sucl-1, Succinate--CoA ligase [ADP/GDP-forming] subunit alpha, mitochondrial in Caenorhabditis elegans

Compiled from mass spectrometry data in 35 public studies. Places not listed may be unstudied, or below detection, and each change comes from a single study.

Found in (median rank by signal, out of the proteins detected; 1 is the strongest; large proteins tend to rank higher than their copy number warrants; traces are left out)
- dauer larva: no. 170 of 3100 (1 study)
- gravid adult: no. 220 of 3400 (1 study)
- L4 larva: no. 270 of 3800 (2 studies, 220 to 310)
- whole animal: no. 320 of 4300 (5 studies, 280 to 400)
- whole body: no. 340 of 4900 (10 studies, middle half 290 to 390)
- larva: no. 330 of 3300 (1 study)
- whole organism: no. 400 of 4100 (6 studies, 310 to 430)
- whole body (Caenorhabditis elegans with Salmonella enterica): no. 120 of 320 (1 study)
- intestine: no. 340 of 2100 (1 study)
- young adult: no. 440 of 3000 (4 studies, 220 to 590)
- adult worm: no. 380 of 2100 (1 study)
- whole worm: no. 510 of 1400 (1 study)
- gonad: no. 1100 of 2500 (1 study)
- embryo: no. 1200 of 1900 (1 study)

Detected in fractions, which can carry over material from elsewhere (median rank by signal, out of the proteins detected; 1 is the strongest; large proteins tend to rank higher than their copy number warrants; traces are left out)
- whole-animal lysate, insoluble fraction: no. 150 of 2700 (1 study)
- larva, soluble fraction: no. 130 of 790 (1 study)
- whole animal, insoluble fraction: no. 330 of 3900 (1 study)
- L4 larva, mitochondria: no. 520 of 5900 (1 study)
- whole-animal lysate, soluble fraction: no. 430 of 4000 (1 study)
- whole animal, polysomes: no. 670 of 2900 (1 study)

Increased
- daf-2(e1370) vs wild type, both at day 15 of adulthood [whole adult C. elegans worms]: 1.8× (n=4)

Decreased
- L3 larvae (exiting dauer) vs dauer larvae [whole daf-2(e1370) mutant Caenorhabditis elegans larvae]: 2× (n=3)
- day 6 vs day 0, wild type [insoluble protein aggregates from Caenorhabditis elegans]: 2.2× (n=3)
- day 15 vs day 1 of adulthood, wild type [whole adult C. elegans worms]: 3× (n=4)

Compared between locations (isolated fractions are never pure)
- gonad vs intestine, single-worm tissue [Caenorhabditis elegans]: 12× lower (n=6)
- gonad vs intestine, tissue pooled from five worms [Caenorhabditis elegans]: 19× lower (n=4)
- gonad vs intestine [Caenorhabditis elegans]: 44× lower (n=3)